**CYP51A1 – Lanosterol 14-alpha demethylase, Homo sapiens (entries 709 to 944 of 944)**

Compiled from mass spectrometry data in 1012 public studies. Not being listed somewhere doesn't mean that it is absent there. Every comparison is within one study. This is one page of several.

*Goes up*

* day 11 of differentiation vs day 0 iPSCs, in human Ff-I01 iPSCs differentiated into hepatocyte-like cells in 2D culture: 1.8x (n=3); this study has 3 more such comparisons
* pitavastatin (24 h) vs DMSO, in human K029A melanoma cells: 1.4x (n=3)
* CDS2 knockout vs control sgRNA, in human K562 leukemia cells: 1.9x (n=4)
* ATP6V1E1 knockdown vs non-targeting control, in lysosomes isolated by Lyso-IP from human K562 CRISPRi cells (total lysosomal extract): 1.7x (n=3)
* 50 µM forskolin (24 h) vs ethanol solvent control, in human KGN granulosa tumor cells: 1.8x (n=3)
* PUM2 siRNA vs non-targeting siRNA, in human KGN granulosa tumor cells: 1.6x (n=3)
* hepatocellular carcinoma vs intrahepatic cholangiocarcinoma on normal liver, in fresh-frozen tumour tissue from patients with liver or bile duct cancers: 5.9x (n=6)
* LNCaP prostate cancer cells vs benign RWPE-1 cells, both in MEM, in human LNCaP prostate cancer cells vs human RWPE-1 benign prostate epithelial cells: 3.9x (n=3)
* stimulation (anti-CD3/CD28, IL-12, IL-18, 18 h) vs IL-2 only, in IL-2 expanded human MAIT cells isolated from blood and cultured: 1.7x (n=4)
* Melbourne Medium vs conventional DMEM, both in 2D culture, in human MCF-7 breast cancer cells: 1.8x (n=4)
* long-term estrogen-deprived (LTED) vs parental, both serum-starved and unstimulated, in human MCF7 breast cancer cells: 2.4x (n=3)
* long-term estrogen-deprived (LTED) cells in their own estrogen-free medium vs parental cells in normal medium, in human MCF7 breast cancer cells: 2.1x (n=3)
* long-term estrogen deprivation vs parental regular medium, in human MCF7 breast cancer cells: 2.1x (n=3)
* palbociclib (7 days) vs DMSO, in serum-containing medium, in human MDA-MB-231 breast cancer cells: 1.9x (n=2)
* WEHI-092 (10 µM, 24 h) vs DMSO, in human MDA-MB-231 breast cancer cells: 1.9x (n=5)
* WEHI-092 (10 µM, 24 h) vs DMSO, in human MDA-MB-231 breast cancer cells: 1.9x (n=4)
* WEHI-092 (6 h) vs DMSO, in human MDA-MB-231 breast cancer cells: 1.6x (n=5)
* WEHI-092 (24 h) vs DMSO, in human MDA-MB-231 breast cancer cells: 1.9x (n=5)
* radioresistant vs parental (radiosensitive), in human MDA-MB-231 triple-negative breast cancer cells: 1.5x (n=3)
* WEHI-092 (10 µM, 24 h) vs DMSO, in human MiaPaCa-2 pancreatic cancer cells: 1.8x (n=5)
* dexamethasone plus spironolactone 10 µM vs dexamethasone alone, in human MM1.S multiple myeloma cells: 1.6x (n=4)
* extracellular ORF8 (48 h) vs mock, in human monocyte-derived M1 macrophages (M-CSF differentiated, then LPS and IFN-γ for 2 days): 1.5x (n=3)
* doxycycline-induced CDS2 knockout vs DMSO vehicle, in human MP41 uveal melanoma cells expressing Cas9 with a doxycycline-inducible CDS2 sgRNA: 1.5x (n=3)
* Flex glyphosate formulation (24 h) vs water, in human MUTZ-3-derived dendritic-like cells: 2.8x (n=3)
* POEA (24 h) vs water, in human MUTZ-3-derived dendritic-like cells: 4.4x (n=3)
* CAF-induced MDSC vs immature dendritic cells, in monocyte-derived myeloid cells from healthy human blood donors: 1.6x (n=3)
* IGF1 supplementation vs none, day 3 of differentiation, in primary human myotubes differentiated in culture from skeletal muscle myoblasts in serum-free medium: 1.8x (n=4)
* day 10 vs day 1 of differentiation, without IGF1, in primary human myotubes differentiated in culture from skeletal muscle myoblasts in serum-free medium: 2.3x (n=4)
* ALKAL2 (24 h) vs untreated, in human NB1 neuroblastoma cells: 1.3x (n=2)
* CDS2 knockout vs control sgRNA, in human NCI-H2030 lung cancer cells: 2.2x (n=4)
* doxycycline-induced CDS2 knockout vs DMSO vehicle, in human OMM2.5 uveal melanoma cells expressing Cas9 with a doxycycline-inducible CDS2 sgRNA: 1.7x (n=3)
* RMC-7977 (168 h) vs DMSO, in human PANC-1 pancreatic cancer cells: 1.7x (n=3)
* sotorasib plus JWJ-01-306 vs sotorasib alone (3 days), in human pancreatic ductal adenocarcinoma cells: 1.6x (n=3)
* JWJ-01-306 (5 days) vs DMSO, in human pancreatic ductal adenocarcinoma cells: 1.9x (n=3)
* sotorasib plus JWJ-01-306 vs sotorasib alone (5 days), in human pancreatic ductal adenocarcinoma cells: 2.1x (n=3)
* day 59 duct-like organoids vs day 13 pancreatic progenitors, in pancreatic cells differentiated in vitro from human embryonic stem cell line HUES8: 1.9x (n=3)
* 500 nM brequinar (24 h) vs DMSO, in human PaTu-8988T pancreatic cancer cells: 1.5x (n=3)
* 5 uM brequinar (24 h) vs DMSO, in human PaTu-8988T pancreatic cancer cells: 1.5x (n=3)
* PC3 prostate cancer cells vs benign RWPE-1 cells, both in MEM, in human PC3 prostate cancer cells vs human RWPE-1 benign prostate epithelial cells: 3.3x (n=3)
* 12 h after enzymatic dissociation vs undissociated monolayer, in human induced pluripotent stem cell-derived retinal pigment epithelium monolayers: 1.6x (n=3)
* 48 h after enzymatic dissociation vs undissociated monolayer, in human induced pluripotent stem cell-derived retinal pigment epithelium monolayers: 2.6x (n=3)
* enlarged cells vs contact-inhibited cells, both in palbociclib for 6 days, in human RPE1 cells arrested in G1 with palbociclib: 1.3x (n=3)
* rosiglitazone vs DMSO (4 days), in in vitro differentiated human SGBS adipocytes: 1.5x (n=4)
* 10 µM TBBPS vs DMSO (4 days), in in vitro differentiated human SGBS adipocytes: 1.6x (n=4)
* 10 µM TCBPA vs DMSO (4 days), in in vitro differentiated human SGBS adipocytes: 1.7x (n=4)
* 10 µM TCBPS vs DMSO (4 days), in in vitro differentiated human SGBS adipocytes: 1.6x (n=4); this study has 4 more such comparisons
* CDS2 knockout vs control sgRNA, in human SK-MEL-2 melanoma cells: 1.8x (n=4)
* EZH2 inhibitor vs DMSO, in human SU-DHL-6 diffuse large B cell lymphoma cells: 1.5x (n=4)
* DOT1L inhibitor plus EZH2 inhibitor vs DMSO, in human SU-DHL-6 diffuse large B cell lymphoma cells: 1.6x (n=4)
* hypoxia vs normoxia, both at pH 7.4, in human SW1222 colorectal cancer cells: 1.8x (n=3)
* hypoxia vs normoxia, both at pH 6.4, in human SW1222 colorectal cancer cells: 2.4x (n=3)
* M1-like polarization (IFN-gamma + LPS) vs M0 macrophages, in PMA-differentiated human THP-1 macrophages: 1.7x (n=3)
* 1 µM ALGERNON (72 h) vs untreated, in human U251 glioblastoma cells: 1.7x (n=3)
* 32 °C vs 37 °C in non-silencing control cells, in human U-2 OS osteosarcoma cells: 2.3x (n=4)
* 32 °C vs 37 °C in CPSF6 knockdown cells, in human U-2 OS osteosarcoma cells: 1.7x (n=4)
* 1 nM R1881 for 28 h vs DMSO, in human VCaP prostate cancer cells after 2 days in hormone-deprived medium: 1.9x (n=3)

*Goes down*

* riboflavin-deficient vs 1 µM riboflavin medium, 96 h, in human A375 melanoma cells: 1.6x (n=5)
* riboflavin-deficient vs 1 µM riboflavin medium, 144 h, in human A375 melanoma cells: 1.6x (n=5)
* PR8 virus with NS1 F103/M106 infection vs mock, in human A549 cells: 1.5x (n=6)
* RTCB knockout vs non-targeting control, both pre-treated with interferon alpha, in human A549 lung adenocarcinoma cells pre-treated with interferon alpha: 2.9x (n=4)
* bleomycin (60 ug/mL, 72 h) vs DMSO control, in human A549 lung adenocarcinoma cells: 1.5x (n=5)
* tubercidin vs DMSO, SARS-CoV infected, in human A549-ACE2 cells: 1.8x (n=4)
* tubercidin vs DMSO, SARS-CoV-2 infected, in human A549-ACE2 cells: 2.1x (n=4)
* SARS-CoV-2 infection (24 h) vs uninfected, in human A549-ACE2 cells: 1.7x (n=2)
* SARS-CoV-2 infection vs mock, in primary human brain astrocytes cultured from healthy cortical tissue: 1.4x (n=3)
* HIV-1 and SARS-CoV-2 co-infection vs mock, in primary human brain astrocytes cultured from healthy cortical tissue: 1.3x (n=3)
* 100 uM morphine (48 h) vs untreated, in primary human brain microvascular endothelial cells cultured in vitro: 4.2x (n=3)
* 100 µM paraquat (24 h) vs untreated, in primary human brain microvascular endothelial cells expanded in culture: 2.2x (n=3)
* prototypic OROV BeAn infection vs mock, in brain organoids derived from human induced pluripotent stem cells: 3.2x (n=3)
* DZNep vs vehicle, SARS-CoV infected, in primary normal human bronchial epithelial cells (NHBE) grown in culture: 2x (n=6)
* DZNep vs vehicle, SARS-CoV-2 infected, in primary normal human bronchial epithelial cells (NHBE) grown in culture: 1.7x (n=6)
* BT-549 triple-negative breast cancer cells vs non-tumorigenic MCF-10A cells, in human BT-549 breast cancer cells vs human MCF-10A breast epithelial cells: 11x (n=9)
* TNFa-mix vs untreated, in human Caco-2 cells: 2.1x (n=6)
* SARS-CoV-2 infection (24 h) vs mock, in human Calu-3 cells: 1.9x (n=3)
* hESC-macrophage engraftment vs no macrophages, day 3, in engineered cardiac microtissues from human embryonic stem cell-derived cardiomyocytes and fibroblasts: 1.6x (n=7)
* day 25 vs day 0 of differentiation, in human cerebral organoids derived from stem cells: 1.5x (n=4)
* day 43 vs day 0 of differentiation, in human cerebral organoids derived from stem cells: 1.4x (n=4)
* day 70 vs day 0 of differentiation, in human cerebral organoids derived from stem cells: 2x (n=4)
* day 120 vs day 0 of differentiation, in human cerebral organoids derived from stem cells: 2.3x (n=4)
* interferon gamma (600 ng/ml, 48 h) vs DMSO vehicle control, in colorectal cancer patient-derived organoid cells expanded in culture: 2.3x (n=3)
* cortical organoids (BrainPhys medium) vs undifferentiated iPSCs, in 10-week cortical organoids differentiated from human induced pluripotent stem cells vs human induced pluripotent stem cells (UCLiOO017-A-1 line): 1.6x (n=3)
* 17-AAG vs DMSO, in wild-type cells, in human cultured cell line: 1.5x (n=3)
* covalent PIN1 inhibitor CL41 vs DMSO, in cultured human cells: 2.3x (n=2)
* covalent PIN1 inhibitor CL71 vs DMSO, in cultured human cells: 1.5x (n=2)
* Torin vs DMSO, in cultured human cells (FamC set): 1.7x (n=4)
* Torin vs DMSO, in cultured human cells (FamB set): 1.4x (n=4)
* FBL knockdown vs scrambled control, 48 h, in cultured human cells: 1.4x (n=3)
* FBL knockdown vs scrambled control, 96 h, in cultured human cells: 1.9x (n=3)
* 14 days of differentiation (PBS) vs undifferentiated, in human neural stem cells differentiated in culture for 14 days vs human neural stem cells in culture: 2.9x (n=3)
* 30 days of differentiation vs undifferentiated stem cells, in human neocortex-derived neuroepithelial stem cell cultures: 2.6x (n=3)
* 60 days of differentiation vs undifferentiated stem cells, in human neocortex-derived neuroepithelial stem cell cultures: 2.2x (n=3)
* 90 days of differentiation vs undifferentiated stem cells, in human neocortex-derived neuroepithelial stem cell cultures: 2.4x (n=3)
* embryoid bodies vs iPSCs, in embryoid bodies differentiated from human hi12 iPSCs vs human hi12 induced pluripotent stem cells: 2x (n=3)
* embryoid body differentiation vs undifferentiated stem cells, in embryoid bodies differentiated from human H9 embryonic stem cells vs human H9 embryonic stem cells: 2x (n=3)
* embryoid body differentiation vs undifferentiated stem cells, in embryoid bodies differentiated from human HS980 embryonic stem cells vs human HS980 embryonic stem cells: 2.7x (n=3)
* Q-VD-OPh vs DMSO vehicle, in normal human epidermal keratinocytes cultured from neonatal foreskin: 1.9x (n=3)
* USP18 knockout vs wild type, both treated with IFN, in human HAP1 cells: 1.6x (n=3)
* TGFB1 (10 ng/mL, 48 h) vs untreated, in human HCCLM3 hepatocellular carcinoma cells: 1.9x (n=3)
* auranofin vs untreated control, in human HCT116 colorectal carcinoma cells: 2.7x (n=3)
* MRPS27 knockout vs wild type, in human HEK293 cells: 1.7x (n=4)
* MRPS31 knockout vs wild type, in human HEK293 cells: 2x (n=4)
* GTPBP8 knockout vs wild type, in mitochondria isolated from human HEK293 cells: 3x (n=3)
* cycloheximide (100 µg/ml, 24 h) vs DMSO, in human HEK293 cells: 1.5x (n=3)
* CC-885 (1 µM, 24 h) vs DMSO, in human HEK293 cells: 1.4x (n=3)
* MFN2 knockout vs wild type, in human HEK293 cells: 1.5x (n=5)
* COX6B1 knockout vs wild type, in human HEK293 cells: 1.7x (n=3)
* chronic heat stress 39 °C for 1 day vs 37 °C, Hsp90α knockout, in human HEK293T cells: 2x (n=3)
* chronic heat stress 39 °C for 4 days vs 37 °C, Hsp90α knockout, in human HEK293T cells: 2.4x (n=3)
* chronic heat stress 39 °C for 1 day vs 37 °C, Hsp90β knockout, in human HEK293T cells: 1.8x (n=3)
* chronic heat stress 39 °C for 4 days vs 37 °C, Hsp90β knockout, in human HEK293T cells: 3x (n=3)
* DMAC1 knockout vs wild type, in human HEK293T cells: 1.9x (n=3)
* ATP5PD knockout vs wild type, in human HEK293T cells: 1.8x (n=3)
* 10-fold excess cysteine vs complete medium (24 h), in human HEK293T cells: 2.3x (n=4)
* PNPLA3-I148M vs wild-type PNPLA3, in human Hep3B hepatoma cells with endogenous PNPLA3 (HiBiT-tagged): 1.4x (n=8)
* HNF4A DNA-binding domain deletion vs wild type, at day 9, in hepatic progenitor cells (day 9 of differentiation) derived from human embryonic stem cells: 5.1x (n=4)
* HNF4A DNA-binding domain deletion vs wild type, at day 16, in immature hepatocytes (day 16 of differentiation) derived from human embryonic stem cells: 2.1x (n=4)
* diclofenac plus interleukin-6 vs interleukin-6 alone, in human HepG2 hepatoma cells: 1.7x (n=3)
* diclofenac vs DMSO vehicle, in human HepG2 hepatoma cells: 1.6x (n=3)
* MVA infection (12 h) vs mock-infected, in human HFFF-TERT telomerase-immortalised foreskin fibroblasts: 1.4x (n=2)
* MVA infection with cytosine arabinoside (18 h) vs mock-infected, in human HFFF-TERT telomerase-immortalised foreskin fibroblasts: 1.4x (n=2)
* HK83 Δhcp vs wild-type HK83, both with A. actinomycetemcomitans JP2, in immortalized human gingival keratinocyte HGEK-16 cells: 2.3x (n=6)
* sodium butyrate (0.5 mM, 5 days) vs undifferentiated, in human HL-60 clone 15 cells: 3x (n=4)
* sodium butyrate plus IL-5 (5 days) vs undifferentiated, in human HL-60 clone 15 cells: 2.4x (n=4)
* PHD2 and GSTP1 double knockout vs control, in human HT29 colorectal cancer cells: 3.3x (n=3)
* SARS-CoV infection (48 h) vs mock, in human Huh7 hepatoma cells: 1.3x (n=3)
* day 7 vs day 0 of differentiation, in human imBMEP-A immortalized bone marrow erythroid progenitor cells: 17x (n=8)
* hydrogen peroxide (2 h, lysed 24 h later) vs untreated, in proliferative early-passage human IMR90 lung fibroblasts: 1.8x (n=3)
* induced hepatocytes vs iPSCs, both control, in induced hepatocytes differentiated from human iPSCs in culture vs human induced pluripotent stem cells: 1.5x (n=5)
* Ngn2-induced neurons (18 days) vs hiPSCs, in human hiPSC-derived Ngn2-induced neurons vs human hiPSCs: 2x (n=2)
* day 40 neurons vs undifferentiated iPSCs, in human iPSC-derived NGN2-induced glial-free excitatory neurons (igNeurons) differentiated from iPSCs: 1.7x (n=3)
* day 7 of neuronal induction vs undifferentiated iPSCs, in human iPSC-derived cells carrying doxycycline-inducible NGN2, cultured feeder-free: 1.8x (n=3)
* day 14 of neuronal induction vs undifferentiated iPSCs, in human iPSC-derived cells carrying doxycycline-inducible NGN2, cultured feeder-free: 2.2x (n=3)
* iPSC 201B7 vs parental dermal fibroblasts, in human induced pluripotent stem cells 201B7 vs human dermal fibroblasts HDF1388 in culture: 4.1x (n=3)
* IFNγ plus LPS (48 h) vs untreated, in macrophages differentiated from human induced pluripotent stem cells: 2.9x (n=3)
* IFNγ plus LPS vs IL-4 (48 h), in macrophages differentiated from human induced pluripotent stem cells: 1.6x (n=3)
* apical-out suspension culture vs Matrigel culture, both in differentiation medium for 6 days, in human jejunal enteroids derived from adult stem cells: 6.3x (n=4)
* chronic BRAF-inhibitor resistant vs parental, both DMSO-treated, in human K029A melanoma cells: 2.2x (n=3)
* MYLIP knockdown vs non-targeting control, in lysosomes isolated by Lyso-IP from human K562 CRISPRi cells (total lysosomal extract): 1.9x (n=3)
* imatinib-resistant ImR vs parental K562, both drug-free, in human K562 chronic myeloid leukemia cells and their imatinib-resistant derivative ImR: 1.7x (n=4)
* differentiation day 1 (24 h) vs proliferating myoblasts (day -1), in immortalized human KM155C25 skeletal muscle satellite cells: 1.9x (n=3)
* differentiation day 2 (48 h) vs proliferating myoblasts (day -1), in immortalized human KM155C25 skeletal muscle satellite cells: 1.5x (n=3)
* differentiation day 3 (72 h) vs proliferating myoblasts (day -1), in immortalized human KM155C25 skeletal muscle satellite cells: 1.4x (n=3)
* bicalutamide-resistant vs parental, in human LNCaP prostate cancer cells grown as 3D organoids in matrix: 1.9x (n=4)
* compound T (48 h) vs DMSO, in human LNCaP cells: 2.4x (n=3)
* lung tumor vs normal tumor-adjacent tissue, in lung tissue of non-small cell lung cancer patients: 2.1x (n=25)
* miR-200c knockout vs wild type, both treated with 5 µM doxorubicin for 6 h, in human MCF7 breast cancer cells: 1.5x (n=3)
* tamoxifen-resistant (TAMR) vs parental, both serum-starved and unstimulated, in human MCF7 breast cancer cells: 2.5x (n=3)
* CD44 siRNA knockdown vs control, in human MDA-MB-231 breast cancer cells: 1.5x (n=3)
* Melbourne Medium vs conventional DMEM, both in 2D culture, in human MDA-MB-231 breast cancer cells: 2.2x (n=4)
* TR-57 (150 nM, 48 h) vs DMSO vehicle, in human MDA-MB-231 triple-negative breast cancer cells: 3x (n=11)
* MDA-MB-231 triple-negative breast cancer cells vs non-tumorigenic MCF-10A cells, in human MDA-MB-231 breast cancer cells vs human MCF-10A breast epithelial cells: 5.3x (n=9)
* doxycycline-induced CTTN knockdown vs uninduced, in Mel-167 circulating melanoma tumor cell line with doxycycline-inducible CTTN shRNA: 2x (n=3)
* doxycycline-induced EWSR1-FLI1 knockdown vs untreated, in human MHH-ES-1 Ewing sarcoma cells with doxycycline-inducible EWSR1-FLI1 shRNA: 1.5x (n=3)
* PMA vs untreated, in human MO3.13 oligodendroglial cell line: 2x (n=3)
* 100 nM crenolanib vs DMSO control, in human MOLM-14 acute myeloid leukemia cells: 1.9x (n=3)
* crenolanib plus HPI-1 combination vs DMSO control, in human MOLM-14 acute myeloid leukemia cells: 1.9x (n=3)
* 100 nM crenolanib vs DMSO control, in extracellular vesicles secreted by human MOLM-14 acute myeloid leukemia cells: 1.9x (n=3)
* 10 nM crenolanib plus 50 nM HPI-1 vs DMSO control, in extracellular vesicles secreted by human MOLM-14 acute myeloid leukemia cells: 1.9x (n=3)
* metformin vs no metformin, both with IFN-gamma, in human monocyte-derived macrophages: 1.7x (n=8)
* ALKAL2 with lorlatinib vs ALKAL2 alone, 24 h, in human NB1 neuroblastoma cells: 1.5x (n=2)
* day 21 neural stem cells vs day 0 iPSCs, in 3D neural stem cell spheroids derived from human SBAD2 iPSCs by neural induction vs human SBAD2 induced pluripotent stem cells: 2.5x (n=5)
* day 120 vs day 40 in hSYN1::dTomato+ neurons, in hSYN1::dTomato-positive cells FACS-sorted from telencephalic organoids grown from human H9 dual reporter stem cells: 1.6x (n=3)
* ALAS1 sgRNA vs scrambled sgRNA, 4 days after doxycycline, in human OCI-AML3 acute myeloid leukemia cells with doxycycline-induced sgRNA expression: 1.9x (n=4)
* ALAS1 sgRNA vs scrambled sgRNA, 6 days after doxycycline, in human OCI-AML3 acute myeloid leukemia cells with doxycycline-induced sgRNA expression: 2.6x (n=4)
* 5 uM brequinar (7 days) vs DMSO, in human PaTu-8902 pancreatic cancer cells: 1.5x (n=3)
* castration-resistant VCaP-CR vs hormone-naive VCaP tumours, in orthotopic tumours from human VCaP prostate cancer cells grown in the prostate of male nude mice: 2x (n=3)
* KSR1 knockout vs parental, in human SK-MEL-239 BRAF V600E melanoma cells: 3.8x (n=3)
* MZ1-resistant vs parental, in human SUM159 breast cancer cells: 2x (n=4)
* SW620 vs SW480 cells, in human SW620 colorectal adenocarcinoma cells vs human SW480 colorectal adenocarcinoma cells: 3.3x (n=3)
* 40 nM bis-HTE-dd-cGAMP for 18 h vs untreated, in human THP-1 monocytic cells: 1.5x (n=4)
* LPS + IFNγ (48 h) vs PBS control, in PMA-differentiated human THP-1 macrophages: 3.9x (n=4)
* PMA-differentiated M0 macrophages vs undifferentiated THP-1 monocytes, in PMA-differentiated human THP-1 macrophages vs human THP-1 cells: 3.1x (n=3)
* EL133 vs DMSO, in human U2OS cells: 2x (n=4)
* EL133 vs Bardoxolone, in human U2OS cells: 1.7x (n=4)

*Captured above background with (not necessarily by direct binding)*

* HA-SARS-CoV-2 ORF3 pull-down vs control pull-down, in anti-HA pull-downs from human A549 cells expressing HA-tagged viral proteins: quantified only in SARS2 ORF3 (n=4)
* TurboID-KCNK3 pull-down vs YFP or empty-vector control, in streptavidin pull-downs of biotinylated proteins from human cells expressing TurboID constructs: quantified only in TurboID-KCNK3 (n=4)
* TXNDC15-GFP pull-down vs control IP, in GFP pull-downs from human cultured epithelial cells: 220x (n=2)
* x-alk-IAA probe with UV vs DMSO vehicle, in neutravidin pull-downs of clicked probe-labeled proteins from human epithelial cancer cells: quantified only in x-alk-IAA UV (n=4)
* x-alk-TA probe with UV vs without UV, in neutravidin pull-downs of clicked probe-labeled proteins from human epithelial cancer cells: quantified only in x-alk-TA UV (n=4)
* V5-MOSPD2 pull-down vs untagged control pull-down, in anti-V5 nanobody pull-downs from Toxoplasma gondii ME49-infected human foreskin fibroblasts: quantified only in V5-MOSPD2 bait (n=2)
* MIB1-APEX2 vs APEX2-mKate, both uninfected, in streptavidin pull-downs of APEX2 proximity-labelled proteins from MIB1 knockout human Hap1 cells stably expressing APEX2 fusion proteins: 2.7x (n=3)
* Strep-tagged ubiquitin pull-down vs empty beads, in Strep-Tactin pull-downs from human HEK293T whole cell extract: quantified only in Ub wild type (n=3)
* ALFA-calnexin pull-down vs empty vector pull-down, in anti-ALFA pull-downs from human HEK293T CNX knockout cells: quantified only in ALFA-CNX (n=3)
* ARL6IP1 homodimer (V1-ARL6IP1/V2-ARL6IP1) pull-down vs Venus control, in GFP-Trap pull-downs from human HEK293T cells transiently expressing split-Venus constructs: 3.8x (n=3)
* FAM134C homodimer pull-down vs Venus fragments alone, in anti-GFP pull-downs from human HEK293T cells transiently expressing split-Venus fragments: quantified only in FAM134C homodimer (n=3)
* FAM134B BiCAP pull-down vs control vector pull-down, in anti-GFP BiCAP pull-downs from human HEK293T cells co-expressing V1 and V2 constructs: 2x (n=3)
* FAM134B BiCAP pull-down vs control vector pull-down, both with Torin 1, in anti-GFP BiCAP pull-downs from human HEK293T cells co-expressing V1 and V2 constructs: 3.2x (n=3)
* SFB-FAM134B pull-down vs SFB-empty pull-down, both with non-targeting siRNA, in pull-downs of SFB-tagged proteins from human HEK293T cells: quantified only in FAM134B NT (n=3)
* lysosomal APEX2 (LAMP1) vs cytosolic APEX2 (NES), in streptavidin pull-downs of APEX2-biotinylated proteins from human HEK293T cells: 4.2x (n=3)
* FLAG-USP19 pull-down vs FLAG-MXRA8 pull-down, in anti-FLAG pull-downs from human HEK293T cells: 2.7x (n=4)
* PLD3-FLAG pull-down vs untagged PLD3 control, in anti-FLAG pull-downs from human HEK293T cells co-expressing PLD3 and FICD: 26x (n=3)
* FICD-FLAG pull-down vs untagged FICD control, in anti-FLAG pull-downs from human HEK293T cells co-expressing FICD and PLD3: 2.6x (n=3)
* SunTag-tagged PFN1 C71G vs untagged PFN1 C71G, in streptavidin pull-downs from methanol-fixed human HEK293T cells expressing profilin 1 variants, labelled in trans with antibody-APEX2: 2.6x (n=3)
* ER-tag anti-HA IP vs control-tag IP, in human HEK293T cells expressing EMC3-mScarlet epitope-tag constructs: 37x (n=3)
* APH1A-miniTurbo pull-down vs GFP-miniTurbo, both DMSO, in streptavidin pull-downs of miniTurbo proximity labelling in human KBM7 cells: 3.4x (n=3)
* MFN2 pull-down vs IgG control pull-down, in wild-type cells, in anti-MFN2 immunoprecipitations from human MShef11 embryonic stem cells vs anti-IgG control immunoprecipitations from human MShef11 embryonic stem cells: 2.4x (n=3)
* MSLN immunoprecipitation in wild-type vs MSLN knockout cells, in anti-mesothelin immunoprecipitates from human NOMO-1 acute myeloid leukemia cells: 2.6x (n=5)
* OB-b3 probe (1 µM) vs null probe (20 µM), in biotin-azide Neutravidin pull-downs of photo-crosslinked probe-labelled proteins from human SJSA-1 cells: quantified only in OB-b3 probe (n=4)
* PP-2 probe (5 µM) vs null probe (20 µM), in biotin-azide Neutravidin pull-downs of photo-crosslinked probe-labelled proteins from human SJSA-1 cells: quantified only in PP-2 probe (n=4)
* Env BioID vs negative control, in BioID proximity-labelled proteins from human T-REx HEK293 cells: 7.4x (n=4)
* NS2A BioID vs negative control, in BioID proximity-labelled proteins from human T-REx HEK293 cells: 12x (n=3)
* NS4A BioID vs negative control, in BioID proximity-labelled proteins from human T-REx HEK293 cells: 14x (n=4)
* PreM/M BioID vs negative control, in BioID proximity-labelled proteins from human T-REx HEK293 cells: 14x (n=3)

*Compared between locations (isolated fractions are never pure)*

* embryonal carcinoma cells vs foreskin fibroblasts, in Homo sapiens: 9.1x lower (n=3)
* primary adipocytes vs stromal vascular fraction, in Homo sapiens: 2.4x lower (n=7)
* membrane/organelle fraction vs cytosol, resting cells, in Homo sapiens CD4+ T cells: 6.5x higher (n=3)
* embryonic stem cells vs foreskin fibroblasts, in Homo sapiens: 5.9x lower (n=3)
* FOXJ1-positive vs FOXJ1-negative epithelium, in laser-microdissected epithelial cells from human fallopian tube lesions and high-grade serous carcinoma: 1.8x lower (n=25)
* fibroblasts vs embryonic stem cells, in Homo sapiens: 2.2x lower (n=3)
* fibroblasts vs iPSCs, in Homo sapiens: 2.1x lower (n=3)
* foreskin fibroblasts vs H9 embryonic stem cells, in Homo sapiens: 2.3x lower (n=3)
* foreskin fibroblasts vs HS980 embryonic stem cells, in Homo sapiens: 2.6x lower (n=3)
* nuclear vs cytoplasmic fraction, mock-infected, in Homo sapiens foreskin fibroblasts: 5.4x lower (n=3)
* plasma membrane vs crude membrane in HBMEC/ciB cells, in Homo sapiens HBMEC/ciB cells: 1.9x lower (n=3)
* HBMEC/ciB vs hCMEC/D3 plasma membrane, in Homo sapiens plasma membrane: 2.4x lower (n=3)
* immortalized HCMEC/D3 cells vs primary HBMVEC, in Homo sapiens: 1.8x higher (n=3)
* microsomes vs cell lysate, in human HEK293T cells expressing cleavable epitope-tagged REEP5: 2.7x higher (n=3)
* microsomes vs cell lysate, in human HEK293T cells expressing cleavable epitope-tagged SEC61b: 1.9x higher (n=3)
* hepatic stellate cells vs hepatocytes, in Homo sapiens: 3.2x lower (n=3)
* HLE cells vs PH5CH hepatocytes, in Homo sapiens: 1.8x lower (n=3)
* HT-29 cells vs iPSCs, in Homo sapiens: 3.1x lower (n=3)
* Huh-7 Lunet hepatoma cells vs HEK293 cells, in Homo sapiens: 2.6x higher (n=4)
* HUVECs vs iPSCs, in Homo sapiens: 2.8x lower (n=3)
* KURAMOCHI vs OVSAHO cells, in Homo sapiens: 4x lower (n=6)
* KURAMOCHI vs NIHOVCAR3 cells, in Homo sapiens: 3.1x lower (n=6)
* KURAMOCHI vs CAOV3 cells, in Homo sapiens: 6.6x lower (n=6)
* CD44-negative GLAST-negative oligodendrocyte-like cells vs CD44-positive GLAST-positive astrocyte-like cells, in sorted cells of the IDH1-mutant astrocytoma-derived line LGG275 after growth factor withdrawal: 1.6x lower (n=3)
* liver sinusoidal endothelial cells vs hepatocytes, in Homo sapiens: 5x lower (n=3)
* low-density vs normal-density neutrophils, both from G-CSF-treated donors, in Homo sapiens: 14x higher (n=6)
* MoVes vs small EVs, in extracellular vesicles from human MDA-MB-231 breast cancer cells: 5.4x higher (n=3)
* hSYN1::dTomato+ neurons vs SOX2::EGFP+ progenitors at day 40, in Homo sapiens: 1.4x lower (n=3)
* hSYN1::dTomato+ neurons vs SOX2::EGFP+ progenitors at day 60, in Homo sapiens: 1.4x lower (n=3)
* RKO cells vs iPSCs, in Homo sapiens: 1.7x lower (n=3)
* extruded nanovesicles vs whole cell lysate, in Homo sapiens trophectoderm stem cells: 2.3x higher (n=5)
* whole adipose tissue vs stromal vascular fraction, in Homo sapiens: 1.8x lower (n=7)

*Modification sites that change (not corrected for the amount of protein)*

* S410 phosphorylation (Q16850): 10% serum (10 min) vs untreated, in human HepG2 cells: 9.9x higher (n=4)